## Homo sapiens KIF1Bbeta Kinesin-like protein

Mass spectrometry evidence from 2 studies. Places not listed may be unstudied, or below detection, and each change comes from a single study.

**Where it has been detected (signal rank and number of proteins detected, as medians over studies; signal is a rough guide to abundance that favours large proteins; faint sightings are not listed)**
- kidney tubular epithelial cells	#1700 of 9200 (1 study)
- cortical organoids	#4100 of 6100 (1 study)

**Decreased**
- 10-week cortical organoids differentiated from human induced pluripotent stem cells vs human induced pluripotent stem cells (UCLiOO017-A-1 line) | cortical organoids (BrainPhys medium) vs undifferentiated iPSCs | 1.5x (n=3)